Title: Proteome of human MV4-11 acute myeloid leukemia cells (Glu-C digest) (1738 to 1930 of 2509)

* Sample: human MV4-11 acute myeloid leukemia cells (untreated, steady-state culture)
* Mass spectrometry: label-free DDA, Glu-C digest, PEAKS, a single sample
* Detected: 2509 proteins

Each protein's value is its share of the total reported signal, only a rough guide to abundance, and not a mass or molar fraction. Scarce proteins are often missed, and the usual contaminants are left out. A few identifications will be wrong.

gene name	protein name	abundance (ppm)
TREX1	Three-prime repair exonuclease 1	27
CLPTM1	Putative lipid scramblase CLPTM1	27
GGT1	Glutathione hydrolase 1 proenzyme	27
SDE2	Splicing regulator SDE2	27
HS1BP3	HCLS1-binding protein 3	27
ASMTL	Probable bifunctional dTTP/UTP pyrophosphatase/methyltransferase protein	27
MRPS12	Small ribosomal subunit protein uS12m	27
STK26	Serine/threonine-protein kinase 26	26
PSEN1	Presenilin-1	26
SLC39A6	Zinc transporter ZIP6	26
TRIP11	Thyroid receptor-interacting protein 11	26
OSTF1	Osteoclast-stimulating factor 1	26
POLR2F	DNA-directed RNA polymerases I, II, and III subunit RPABC2	26
CDK12	Cyclin-dependent kinase 12	26
RBM14	RNA-binding protein 14	26
TRIM22	E3 ubiquitin-protein ligase TRIM22	26
SCAF11	Protein SCAF11	26
ZNF24	Zinc finger protein 24	26
ARK2N	Protein ARK2N	26
IWS1	Protein IWS1 homolog	26
SLC39A14	Metal cation symporter ZIP14	26
CPOX	Oxygen-dependent coproporphyrinogen-III oxidase, mitochondrial	26
NUP43	Nucleoporin Nup43	26
NGLY1	Peptide-N(4)-(N-acetyl-beta-glucosaminyl)asparagine amidase	26
E2F4	Transcription factor E2F4	26
CCDC93	Coiled-coil domain-containing protein 93	26
SQOR	Sulfide:quinone oxidoreductase, mitochondrial	26
SKIC8	Superkiller complex protein 8	26
NDUFS4	NADH dehydrogenase [ubiquinone] iron-sulfur protein 4, mitochondrial	26
GATB	Glutamyl-tRNA(Gln) amidotransferase subunit B, mitochondrial	26
CMC1	COX assembly mitochondrial protein homolog	26
TMEM43	Transmembrane protein 43	25
LCP2	Lymphocyte cytosolic protein 2	25
HK2	Hexokinase-2	25
CEBPB	CCAAT/enhancer-binding protein beta	25
DHCR24	Delta(24)-sterol reductase	25
RNF113A	E3 ubiquitin-protein ligase RNF113A	25
SUZ12	Polycomb protein SUZ12	25
ARMC6	Armadillo repeat-containing protein 6	25
SEMA4D	Semaphorin-4D	25
MAP3K20	Mitogen-activated protein kinase kinase kinase 20	25
PTGES2	Prostaglandin E synthase 2	25
IPO9	Importin-9	25
IFT25	Intraflagellar transport protein 25 homolog	25
CIAPIN1	Anamorsin	25
SFXN1	Sideroflexin-1	25
APOE	Apolipoprotein E	25
ALDH3A2	Aldehyde dehydrogenase family 3 member A2	25
STX18	Syntaxin-18	25
RHOC	Rho-related GTP-binding protein RhoC	25
APIP	Methylthioribulose-1-phosphate dehydratase	25
SDCCAG8	Serologically defined colon cancer antigen 8	25
ARNT	Aryl hydrocarbon receptor nuclear translocator	25
HIBCH	3-hydroxyisobutyryl-CoA hydrolase, mitochondrial	25
SMAD2	Mothers against decapentaplegic homolog 2	25
RPUSD2	Pseudouridylate synthase RPUSD2	24
RBM5	RNA-binding protein 5	24
ACAP2	Arf-GAP with coiled-coil, ANK repeat and PH domain-containing protein 2	24
TRMT6	tRNA (adenine(58)-N(1))-methyltransferase non-catalytic subunit TRM6	24
AP1M1	AP-1 complex subunit mu-1	24
ZW10	Centromere/kinetochore protein zw10 homolog	24
POLR2I	DNA-directed RNA polymerase II subunit RPB9	24
FAM98A	Protein FAM98A	24
SLC30A1	Proton-coupled zinc antiporter SLC30A1	24
METTL1	tRNA (guanine-N(7)-)-methyltransferase	24
STX4	Syntaxin-4	24
LARP4	La-related protein 4	24
QDPR	Dihydropteridine reductase	24
AHCTF1	Protein ELYS	24
IRF5	Interferon regulatory factor 5	24
SDAD1	Protein SDA1 homolog	24
ZNF407	Zinc finger protein 407	24
YME1L1	ATP-dependent zinc metalloprotease YME1L1	24
TDG	G/T mismatch-specific thymine DNA glycosylase	23
GNL3	Guanine nucleotide-binding protein-like 3	23
GTF3C5	General transcription factor 3C polypeptide 5	23
XAB2	Pre-mRNA-splicing factor SYF1	23
PPP6R3	Serine/threonine-protein phosphatase 6 regulatory subunit 3	23
SMARCD2	SWI/SNF-related matrix-associated actin-dependent regulator of chromatin subfamily D member 2	23
LRRC8D	Volume-regulated anion channel subunit LRRC8D	23
NUMB	Protein numb homolog	23
MSRB2	Methionine-R-sulfoxide reductase B2, mitochondrial	23
GAA	Lysosomal alpha-glucosidase	23
ARPP19	cAMP-regulated phosphoprotein 19	23
PNPO	Pyridoxine-5'-phosphate oxidase	23
IFI35	Interferon-induced 35 kDa protein	23
GIT1	ARF GTPase-activating protein GIT1	23
TRIM14	Tripartite motif-containing protein 14	23
PTPN23	Tyrosine-protein phosphatase non-receptor type 23	23
C1D	Nuclear nucleic acid-binding protein C1D	23
GEMIN5	Gem-associated protein 5	23
ARID4A	AT-rich interactive domain-containing protein 4A	23
FADD	FAS-associated death domain protein	23
PPP6R1	Serine/threonine-protein phosphatase 6 regulatory subunit 1	23
MZT1	Mitotic-spindle organizing protein 1	23
IDE	Insulin-degrading enzyme	23
RASA2	Ras GTPase-activating protein 2	23
ETFDH	Electron transfer flavoprotein-ubiquinone oxidoreductase, mitochondrial	23
ABCB10	ATP-binding cassette sub-family B member 10, mitochondrial	23
KIF2C	Kinesin-like protein KIF2C	22
MRPL14	Large ribosomal subunit protein uL14m	22
VARS2	Valine--tRNA ligase, mitochondrial	22
PRKCI	Protein kinase C iota type	22
AP3M1	AP-3 complex subunit mu-1	22
ARHGAP30	Rho GTPase-activating protein 30	22
NCBP3	Nuclear cap-binding protein subunit 3	22
SMC6	Structural maintenance of chromosomes protein 6	22
COMMD4	COMM domain-containing protein 4	22
KCMF1	E3 ubiquitin-protein ligase KCMF1	22
BUB1B	Mitotic checkpoint serine/threonine-protein kinase BUB1 beta	22
SEC23B	Protein transport protein Sec23B	22
VPS13B	Intermembrane lipid transfer protein VPS13B	22
DHFR	Dihydrofolate reductase	22
CD63	CD63 antigen	22
KNOP1	Lysine-rich nucleolar protein 1	22
PAK1IP1	p21-activated protein kinase-interacting protein 1	22
POLRMT	DNA-directed RNA polymerase, mitochondrial	22
YWHAH	14-3-3 protein eta	22
SIN3A	Paired amphipathic helix protein Sin3a	22
PTCD3	Small ribosomal subunit protein mS39	22
PDAP1	28 kDa heat- and acid-stable phosphoprotein	22
SSR4	Translocon-associated protein subunit delta	22
MIDEAS	Mitotic deacetylase-associated SANT domain protein	22
ACOT13	Acyl-coenzyme A thioesterase 13	22
POLG	DNA polymerase subunit gamma-1	22
THOC6	THO complex subunit 6	22
AKAP1	A-kinase anchor protein 1, mitochondrial	21
TAPBP	Tapasin	21
ENO3	Beta-enolase	21
SARS2	Serine--tRNA ligase, mitochondrial	21
EML2	Echinoderm microtubule-associated protein-like 2	21
MTOR	Serine/threonine-protein kinase mTOR	21
XPO5	Exportin-5	21
LTV1	Protein LTV1 homolog	21
PURA	Transcriptional activator protein Pur-alpha	21
PUM3	Pumilio homolog 3	21
MYCBP	c-Myc-binding protein	21
USP9X	Ubiquitin carboxyl-terminal hydrolase 9X	21
NUP85	Nuclear pore complex protein Nup85	21
COPS8	COP9 signalosome complex subunit 8	21
CCDC117	Coiled-coil domain-containing protein 117	21
PAFAH1B2	Platelet-activating factor acetylhydrolase IB subunit alpha2	21
TRMT10C	tRNA methyltransferase 10 homolog C	21
CRACR2A	EF-hand calcium-binding domain-containing protein 4B	21
ALAD	Delta-aminolevulinic acid dehydratase	21
BRIX1	Ribosome biogenesis protein BRX1 homolog	21
RPL22L1	Ribosomal protein eL22-like	21
RYR1	Ryanodine receptor 1	21
CCDC32	Coiled-coil domain-containing protein 32	21
GDAP2	Ganglioside-induced differentiation-associated protein 2	20
SORBS3	Vinexin	20
AMPD2	AMP deaminase 2	20
RSBN1	Lysine-specific demethylase 9	20
RIOX2	Ribosomal oxygenase 2	20
UBQLN2	Ubiquilin-2	20
ARAP1	Arf-GAP with Rho-GAP domain, ANK repeat and PH domain-containing protein 1	20
GMPPB	Mannose-1-phosphate guanylyltransferase catalytic subunit beta	20
UBQLN1	Ubiquilin-1	20
SPPL2B	Signal peptide peptidase-like 2B	20
TIMM13	Mitochondrial import inner membrane translocase subunit Tim13	20
LY86	Lymphocyte antigen 86	20
CENPC	Centromere protein C	20
BLOC1S6	Biogenesis of lysosome-related organelles complex 1 subunit 6	20
JUND	Transcription factor JunD	20
PRDX4	Peroxiredoxin-4	20
MRPL3	Large ribosomal subunit protein uL3m	20
COG5	Conserved oligomeric Golgi complex subunit 5	20
LARS2	Leucine--tRNA ligase, mitochondrial	20
KIF2A	Kinesin-like protein KIF2A	20
SEPTIN2	Septin-2	20
RAD51	DNA repair protein RAD51 homolog 1	20
NUDT19	Acyl-coenzyme A diphosphatase NUDT19	20
SCAF4	SR-related and CTD-associated factor 4	20
RBMXL2	RNA-binding motif protein, X-linked-like-2	20
ZBTB9	Zinc finger and BTB domain-containing protein 9	20
PPIL3	Peptidyl-prolyl cis-trans isomerase-like 3	20
SCML2	Sex comb on midleg-like protein 2	20
TRIM21	E3 ubiquitin-protein ligase TRIM21	20
LDHA	L-lactate dehydrogenase A chain	19
PIK3CD	Phosphatidylinositol 4,5-bisphosphate 3-kinase catalytic subunit delta isoform	19
MYH10	Myosin-10	19
GNAI3	Guanine nucleotide-binding protein G(i) subunit alpha-3	19
RABGGTB	Geranylgeranyl transferase type-2 subunit beta	19
PRMT1	Protein arginine N-methyltransferase 1	19
KIFBP	KIF-binding protein	19
WDR74	WD repeat-containing protein 74	19
AHCYL1	S-adenosylhomocysteine hydrolase-like protein 1	19
RBL1	Retinoblastoma-like protein 1	19
DAPK3	Death-associated protein kinase 3	19
UNK	RING finger protein unkempt homolog	19
RALBP1	RalA-binding protein 1	19
PIGS	GPI-anchor transamidase component PIGS	19
ROCK2	Rho-associated protein kinase 2	19